Arabidopsis thaliana SH3P2 (SH3 domain-containing protein 2) [Q8VWF1]

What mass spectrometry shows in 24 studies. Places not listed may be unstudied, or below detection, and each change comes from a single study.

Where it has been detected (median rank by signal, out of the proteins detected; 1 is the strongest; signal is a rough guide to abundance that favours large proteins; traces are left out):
seedling — no. 2000 of 5400 (8 studies, middle half 1800 to 3300)
cell suspension culture — no. 2300 of 4800 (1 study)
cultured cells — no. 2500 of 5100 (2 studies, 2000 to 3000)
root — no. 2800 of 6600 (5 studies, 2800 to 3200)
leaf — no. 2600 of 4300 (1 study)
whole plant — no. 4100 of 8500 (2 studies, 3800 to 4400)
shoot — no. 3800 of 6000 (3 studies, 1300 to 4000)
seed — no. 5000 of 7800 (1 study)

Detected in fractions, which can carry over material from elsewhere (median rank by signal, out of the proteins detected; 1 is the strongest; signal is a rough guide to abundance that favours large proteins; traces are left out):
cultured cells, clathrin-coated vesicles — no. 39 of 3400 (1 study)

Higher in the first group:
nitrogen starvation vs control with nitrogen, in Arabidopsis thaliana Col-0 plants: 1.7-fold (n=4)

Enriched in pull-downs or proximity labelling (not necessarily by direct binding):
TML-GFP pull-down vs Col-0 control pull-down, in anti-GFP pull-downs from 5-day-old Arabidopsis thaliana seedlings: 150-fold (n=3)
TML-AP-2μ-linker-GFP pull-down vs Col-0 control pull-down, in anti-GFP pull-downs from 5-day-old Arabidopsis thaliana seedlings: 8.8-fold (n=3)
TurboID-YFP-LTI6b pull-down vs untagged rhm1-1 background, in streptavidin pull-downs from biotin-treated rhm1-1 mutant seedlings expressing TurboID-YFP-LTI6b vs streptavidin pull-downs from biotin-treated rhm1-1 mutant seedlings without TurboID construct: 7.5-fold (n=3)
ERC1-TurboID pull-down vs TurboID alone, in streptavidin pull-downs of biotinylated proteins from Arabidopsis thaliana seedlings expressing TurboID: 7.3-fold (n=3)